# Bos taurus UBTF HGNC Symbol [F1MCZ7]

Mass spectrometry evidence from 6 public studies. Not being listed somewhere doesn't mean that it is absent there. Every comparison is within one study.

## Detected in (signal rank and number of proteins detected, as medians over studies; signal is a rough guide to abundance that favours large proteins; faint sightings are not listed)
  myoblasts: no. 1100 of 4800 (1 study)
  testis: no. 1400 of 4400 (1 study)
  anterior pituitary: no. 1400 of 3800 (1 study)
  peripheral blood lymphocytes: no. 1100 of 1900 (1 study)
  rumen epithelium: no. 1700 of 3000 (1 study)
  arcuate nucleus: no. 2700 of 4300 (1 study)